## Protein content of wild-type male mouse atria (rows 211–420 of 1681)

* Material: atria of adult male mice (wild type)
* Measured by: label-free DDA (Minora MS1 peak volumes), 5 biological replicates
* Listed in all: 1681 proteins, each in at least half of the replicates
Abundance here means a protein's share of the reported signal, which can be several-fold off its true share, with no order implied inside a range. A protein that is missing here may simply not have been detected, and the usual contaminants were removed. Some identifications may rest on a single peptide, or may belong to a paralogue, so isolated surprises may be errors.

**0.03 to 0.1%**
Symbol	Accession	Protein name
Acad12	D3Z7X0	Acyl-Coenzyme A dehydrogenase family, member 12
Acot13	Q9CQR4	Acyl-coenzyme A thioesterase 13
Atp5f1d	Q9D3D9	ATP synthase F(1) complex subunit delta, mitochondrial
Atp5f1e	P56382	ATP synthase F(1) complex subunit epsilon, mitochondrial
Bag3	Q9JLV1	BAG family molecular chaperone regulator 3
Cav1	P49817	Caveolin-1
Cavin2	Q63918	Caveolae-associated protein 2
Cd36	Q08857	Platelet glycoprotein 4
Cdh13	Q9WTR5	Cadherin-13
Ces1d	Q8VCT4	Carboxylesterase 1D
Cilp2	D3Z7H8	Cartilage intermediate layer protein 2
Col4a2	P08122	Collagen alpha-2(IV) chain
Cox6c	Q9CPQ1	Cytochrome c oxidase subunit 6C
Crip2	Q9DCT8	Cysteine-rich protein 2
Eci1	P42125	Enoyl-CoA delta isomerase 1, mitochondrial
Fabp5	Q05816	Fatty acid-binding protein 5
Fgb	Q8K0E8	Fibrinogen beta chain
Hadh	Q61425	Hydroxyacyl-coenzyme A dehydrogenase, mitochondrial
Hk1	P17710	Hexokinase-1
Hnrnpa2b1	O88569	Heterogeneous nuclear ribonucleoproteins A2/B1
Hsp90b1	P08113	Endoplasmin
Hspb1	P14602	Heat shock protein beta-1
Ighg2b	A0A0A6YVP0	Immunoglobulin heavy constant gamma 2B
Lmnb2	A0A0R4J0Q5	Lamin-B2
Lta4h	P24527	Leukotriene A-4 hydrolase
Lum	P51885	Lumican
Maob	Q8BW75	Amine oxidase [flavin-containing] B
Mccc1	Q99MR8	Methylcrotonoyl-CoA carboxylase subunit alpha, mitochondrial
Mgst3	Q9CPU4	Glutathione S-transferase 3, mitochondrial
Mug1	P28665	Murinoglobulin-1
Myh9	Q8VDD5	Myosin-9
Ndufa13	Q9ERS2	NADH dehydrogenase [ubiquinone] 1 alpha subcomplex subunit 13
Ndufa2	Q9CQ75	NADH dehydrogenase [ubiquinone] 1 alpha subcomplex subunit 2
Ndufb10	Q9DCS9	NADH dehydrogenase [ubiquinone] 1 beta subcomplex subunit 10
Ndufb5	Q9CQH3	NADH dehydrogenase [ubiquinone] 1 beta subcomplex subunit 5, mitochondrial
Ndufb7	Q9CR61	NADH dehydrogenase [ubiquinone] 1 beta subcomplex subunit 7
Ndufs4	E9QPX3	NADH dehydrogenase [ubiquinone] iron-sulfur protein 4, mitochondrial
Oat	P29758	Ornithine aminotransferase, mitochondrial
Pdia3	P27773	Protein disulfide-isomerase A3
Pebp1	P70296	Phosphatidylethanolamine-binding protein 1
Pgam1	Q9DBJ1	Phosphoglycerate mutase 1
Plec	Q9QXS1	Plectin
Pln	P61014	Phospholamban
Sdhc	Q9CZB0	Succinate dehydrogenase cytochrome b560 subunit, mitochondrial
Smyd1	P97443	Histone-lysine N-methyltransferase Smyd1
Suclg1	Q9WUM5	Succinate--CoA ligase [ADP/GDP-forming] subunit alpha, mitochondrial
Tuba4a	A0A0A0MQA5	Tubulin alpha chain
Uba1	Q02053	Ubiquitin-like modifier-activating enzyme 1
Vat1l	Q80TB8	Synaptic vesicle membrane protein VAT-1 homolog-like
Ywhab	Q9CQV8	14-3-3 protein beta/alpha

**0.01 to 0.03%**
Symbol	Accession	Description
Abat	P61922	4-aminobutyrate aminotransferase, mitochondrial
Acad8	A0A0R4J0P1	Acyl-Coenzyme A dehydrogenase family, member 8
Acad9	Q8JZN5	Complex I assembly factor ACAD9, mitochondrial
Acot2	Q9QYR9	Acyl-coenzyme A thioesterase 2, mitochondrial
Actn4	A0A1L1SV25	Alpha-actinin-4
Adipoq	Q60994	Adiponectin
Akr1b10	G5E895	Aldo-keto reductase family 1, member B10 (aldose reductase)
Aldh4a1	Q8CHT0	Delta-1-pyrroline-5-carboxylate dehydrogenase, mitochondrial
Anxa11	P97384	Annexin A11
Apoo	Q9DCZ4	MICOS complex subunit Mic26
Apool	Q78IK4	MICOS complex subunit Mic27
Arf3	P61205	ADP-ribosylation factor 3
Arhgdia	Q99PT1	Rho GDP-dissociation inhibitor 1
Atp1b1	P14094	Sodium/potassium-transporting ATPase subunit beta-1
Bcam	Q9R069	Basal cell adhesion molecule
Bmp10	Q9R229	Bone morphogenetic protein 10
Calr	P14211	Calreticulin
Calu	O35887	Calumenin
Canx	P35564	Calnexin
Cbr1	P48758	Carbonyl reductase [NADPH] 1
Cct8	P42932	T-complex protein 1 subunit theta
Ces1c	P23953	Carboxylesterase 1C
Cfl1	P18760	Cofilin-1
Chchd3	Q9CRB9	MICOS complex subunit Mic19
Ckb	Q04447	Creatine kinase B-type
Clu	Q06890	Clusterin
Clybl	Q8R4N0	Citramalyl-CoA lyase, mitochondrial
Col15a1	O35206	Collagen alpha-1(XV) chain
Col2a1	P28481	Collagen alpha-1(II) chain
Col4a1	P02463	Collagen alpha-1(IV) chain
Col6a6	E9Q6A6	Collagen alpha-6(VI) chain
Coq8a	Q60936	Atypical kinase COQ8A, mitochondrial
Cox7a1	A0A140LIU4	Cytochrome c oxidase subunit 7A1, mitochondrial
Cox7c	P17665	Cytochrome c oxidase subunit 7C, mitochondrial
Cp	E9PZD8	Ceruloplasmin
Cpt2	P52825	Carnitine O-palmitoyltransferase 2, mitochondrial
Ctsd	P18242	Cathepsin D
Cyb5r3	Q9DCN2	NADH-cytochrome b5 reductase 3
Ddt	O35215	D-dopachrome decarboxylase
Dnm1l	Q8K1M6	Dynamin-1-like protein
Dstn	Q9R0P5	Destrin
Dync1h1	Q9JHU4	Cytoplasmic dynein 1 heavy chain 1
Ech1	O35459	Delta(3,5)-Delta(2,4)-dienoyl-CoA isomerase, mitochondrial
Eef1g	Q9D8N0	Elongation factor 1-gamma
Ehd1	Q9WVK4	EH domain-containing protein 1
Ehd2	Q8BH64	EH domain-containing protein 2
Eln	P54320	Elastin
Ephx2	P34914	Bifunctional epoxide hydrolase 2
Fam162a	Q9D6U8	Protein FAM162A
Fga	E9PV24	Fibrinogen alpha chain
Fgg	Q3UER8	Fibrinogen gamma chain
Fkbp1a	P26883	Peptidyl-prolyl cis-trans isomerase FKBP1A
Fkbp3	Q62446	Peptidyl-prolyl cis-trans isomerase FKBP3
Flywch1	Q8CI03	FLYWCH-type zinc finger-containing protein 1
Fundc2	Q9D6K8	FUN14 domain-containing protein 2
Gc	P21614	Vitamin D-binding protein
Gdi2	Q61598	Rab GDP dissociation inhibitor beta
Glud1	P26443	Glutamate dehydrogenase 1, mitochondrial
Gm11361	A0A1Y7VKY1	
Gnai2	P08752	Guanine nucleotide-binding protein G(i) subunit alpha-2
Gnb1	P62874	Guanine nucleotide-binding protein G(I)/G(S)/G(T) subunit beta-1
Gpx3	P46412	Glutathione peroxidase 3
Gsn	P13020	Gelsolin
Gsta4	P24472	Glutathione S-transferase A4
Gstk1	Q9DCM2	Glutathione S-transferase kappa 1
H1-0	P10922	Histone H1.0
H1-3	P43277	Histone H1.3
Hhatl	Q9D1G3	Protein-cysteine N-palmitoyltransferase HHAT-like protein
Hibadh	Q99L13	3-hydroxyisobutyrate dehydrogenase, mitochondrial
Hibch	Q8QZS1	3-hydroxyisobutyryl-CoA hydrolase, mitochondrial
Hnrnpa3	Q8BG05	Heterogeneous nuclear ribonucleoprotein A3
Hnrnpk	P61979	Heterogeneous nuclear ribonucleoprotein K
Hnrnpu	Q8VEK3	Heterogeneous nuclear ribonucleoprotein U
Hrc	G5E8J6	Histidine rich calcium binding protein, isoform CRA_a
Hsd17b10	Q99N15	17beta-hydroxysteroid dehydrogenase type 10/short chain L-3-hydroxyacyl-CoA dehydrogenase
Hsp90aa1	P07901	Heat shock protein HSP 90-alpha
Hspa4	Q3U2G2	Heat shock 70 kDa protein 4
Hspe1	Q64433	10 kDa heat shock protein, mitochondrial
Ighg2c	F6TQW2	Immunoglobulin heavy constant gamma 2C
Jup	Q02257	Junction plakoglobin
Kgd4	Q9CQX8	Alpha-ketoglutarate dehydrogenase component 4
Kng1	A0A0R4J038	Kininogen-1
Lonp1	Q8CGK3	Lon protease homolog, mitochondrial
Lrpprc	Q6PB66	Leucine-rich PPR motif-containing protein, mitochondrial
Map4	P27546	Microtubule-associated protein 4
Mccc2	Q3ULD5	Methylcrotonoyl-CoA carboxylase beta chain, mitochondrial
Mpc2	Q9D023	Mitochondrial pyruvate carrier 2
Mpi	Q924M7	Mannose-6-phosphate isomerase
Msn	P26041	Moesin
mt-Co3	P00416	Cytochrome c oxidase subunit 3
Mtch2	Q791V5	Mitochondrial carrier homolog 2
Mtco1	P00397	Cytochrome c oxidase subunit 1
Mtnd1	P03888	NADH-ubiquinone oxidoreductase chain 1
Mtnd4	P03911	NADH-ubiquinone oxidoreductase chain 4
Mtnd5	P03921	NADH-ubiquinone oxidoreductase chain 5
Mylk3	Q3UIZ8	Myosin light chain kinase 3
Ndrg2	Q9QYG0	Protein NDRG2
Ndufa11	G5E814	NADH dehydrogenase [ubiquinone] 1 alpha subcomplex subunit 11
Ndufa5	Q9CPP6	NADH dehydrogenase [ubiquinone] 1 alpha subcomplex subunit 5
Ndufa6	Q9CQZ5	NADH dehydrogenase [ubiquinone] 1 alpha subcomplex subunit 6
Ndufa7	Q9Z1P6	NADH dehydrogenase [ubiquinone] 1 alpha subcomplex subunit 7
Ndufb11	O09111	NADH dehydrogenase [ubiquinone] 1 beta subcomplex subunit 11, mitochondrial
Ndufb4	Q9CQC7	NADH dehydrogenase [ubiquinone] 1 beta subcomplex subunit 4
Ndufb9	Q9CQJ8	NADH dehydrogenase [ubiquinone] 1 beta subcomplex subunit 9
Ndufs5	Q99LY9	NADH dehydrogenase [ubiquinone] iron-sulfur protein 5
Ndufv2	Q9D6J6	NADH dehydrogenase [ubiquinone] flavoprotein 2, mitochondrial
Npepps	Q11011	Puromycin-sensitive aminopeptidase
Nt5c3a	Q9D020	Cytosolic 5'-nucleotidase 3A
Opa1	P58281	Dynamin-like GTPase OPA1, mitochondrial
P4hb	P09103	Protein disulfide-isomerase
Park7	Q99LX0	Parkinson disease protein 7 homolog
Pcca	Q91ZA3	Propionyl-CoA carboxylase alpha chain, mitochondrial
Pccb	Q99MN9	Propionyl-CoA carboxylase beta chain, mitochondrial
Pdhx	Q8BKZ9	Pyruvate dehydrogenase protein X component, mitochondrial
Pfn1	P62962	Profilin-1
Phb2	O35129	Prohibitin-2
Pkp2	Q9CQ73	Plakophilin-2
Plin4	O88492	Perilipin-4
Ppib	P24369	Peptidyl-prolyl cis-trans isomerase B
Ppp1cb	P62141	Serine/threonine-protein phosphatase PP1-beta catalytic subunit
Psmc2	Q8BVQ9	26S proteasome regulatory subunit 7
Rab14	Q91V41	Ras-related protein Rab-14
Rab1a	P62821	Ras-related protein Rab-1A
Rab2a	P53994	Ras-related protein Rab-2A
Rack1	P68040	Small ribosomal subunit protein RACK1
Ran	P62827	GTP-binding nuclear protein Ran
Reep5	G3X8R0	Receptor expression-enhancing protein
Rmdn1	Q9DCV4	Regulator of microtubule dynamics protein 1
Rpl18	P35980	Large ribosomal subunit protein eL18
Rpl19	P84099	Large ribosomal subunit protein eL19
Rpl23	P62830	Large ribosomal subunit protein uL14
Rpl3	P27659	Large ribosomal subunit protein uL3
Rpl34	Q9D1R9	Large ribosomal subunit protein eL34
Rplp0	P14869	Large ribosomal subunit protein uL10
Rps3	P62908	Small ribosomal subunit protein uS3
Rps8	P62242	Small ribosomal subunit protein eS8
Samm50	Q8BGH2	Sorting and assembly machinery component 50 homolog
Serpina1b	P22599	Alpha-1-antitrypsin 1-2
Serpina1e	Q00898	Alpha-1-antitrypsin 1-5
Serpinb6a	F8WIV2	Serine (or cysteine) peptidase inhibitor, clade B, member 6a
Serpinc1	P32261	Antithrombin-III
Serpinh1	P19324	Serpin H1
Sorbs1	Q62417	Sorbin and SH3 domain-containing protein 1
Sorbs2	A0A0R4J1T1	Sorbin and SH3 domain-containing protein 2
Suclg2	Q9Z2I8	Succinate--CoA ligase [GDP-forming] subunit beta, mitochondrial
Tln1	P26039	Talin-1
Tln2	A0A1L1SQ51	Talin-2
Tmod1	P49813	Tropomodulin-1
Tnnc1	P19123	Troponin C, slow skeletal and cardiac muscles
Ttr	P07309	Transthyretin
Txlnb	Q8VBT1	Beta-taxilin
Uqcr10	Q8R1I1	Cytochrome b-c1 complex subunit 9
Uqcrb	Q9CQB4	Cytochrome b-c1 complex subunit 7
Uqcrfs1	Q9CR68	Cytochrome b-c1 complex subunit Rieske, mitochondrial
Uqcrq	Q9CQ69	Cytochrome b-c1 complex subunit 8
Wdr1	O88342	WD repeat-containing protein 1
Ybx1	P62960	Y-box-binding protein 1
Ywhae	P62259	14-3-3 protein epsilon
Ywhag	P61982	14-3-3 protein gamma
Ywhaz	P63101	14-3-3 protein zeta/delta